== Trypanosoma cruzi Polyadenylate-binding protein (TCDM_01672) ==

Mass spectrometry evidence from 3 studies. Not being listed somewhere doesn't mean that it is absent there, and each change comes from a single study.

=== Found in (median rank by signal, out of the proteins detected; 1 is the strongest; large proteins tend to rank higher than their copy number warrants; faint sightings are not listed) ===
* cultured cells (Trypanosoma cruzi with Rattus norvegicus) [#120 of 3100 (1 study)]
* cultured cells [#380 of 3200 (3 studies, 170 to 620)]
* cultured cells [#810 of 1900 (1 study)]

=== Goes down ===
* metacyclic trypomastigotes vs epimastigotes [Trypanosoma cruzi Sylvio X10 metacyclic trypomastigotes purified from culture vs Trypanosoma cruzi Sylvio X10 epimastigotes from axenic culture]: 1.7x (n=4)